ergic2, Endoplasmic reticulum-Golgi intermediate compartment protein 2, Danio rerio

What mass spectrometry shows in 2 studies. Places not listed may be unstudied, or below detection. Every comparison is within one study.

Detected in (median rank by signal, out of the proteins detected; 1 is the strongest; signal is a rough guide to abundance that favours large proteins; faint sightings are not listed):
* PAC2 cells; #1900 of 6400 (1 study)
* liver; #3700 of 5200 (1 study)

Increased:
* zebrafish PAC2 embryonic cell line cultured cells | day 28 (late stationary phase) vs day 4 (early exponential phase) | 1.6x (n=3)
* zebrafish PAC2 embryonic cell line cultured cells | day 18 (early stationary phase) vs day 7 (mid-exponential phase) | 1.6x (n=3)